**Candida albicans FMP45, Fmp45p**

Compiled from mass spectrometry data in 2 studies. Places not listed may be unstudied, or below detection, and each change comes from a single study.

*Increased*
  Lee medium vs YNB minimal medium [Candida albicans SC5314 cells]: 3× (n=4)
  gid5 deletion vs wild type [Candida albicans cells]: 1.7× (n=3)
  gid4 deletion vs wild type, before copper stress [Candida albicans cells]: 2.6× (n=3)
  gid4 deletion vs wild type, 15 min copper stress [Candida albicans cells]: 2.5× (n=3)
  gid4 deletion vs wild type, 60 min copper stress [Candida albicans cells]: 1.9× (n=2)